# 1,3-beta-glucan synthase component FKS3 (FKS3), Saccharomyces cerevisiae

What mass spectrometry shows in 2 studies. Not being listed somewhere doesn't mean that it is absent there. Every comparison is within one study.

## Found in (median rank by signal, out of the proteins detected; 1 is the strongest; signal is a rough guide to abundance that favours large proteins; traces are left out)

- meiotic cells [rank 390 of 2600 (1 study)]

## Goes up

- 10 h vs 0 h in sporulation medium — diploid SK1 budding yeast cells — 1.5× (n=3)

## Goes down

- SPO11 (DNA breaks) vs spo11-Y135F catalytic mutant (no breaks) — meiotic prophase-arrested ndt80 pph3 deletion Saccharomyces cerevisiae diploid cells — 1.7× (n=3)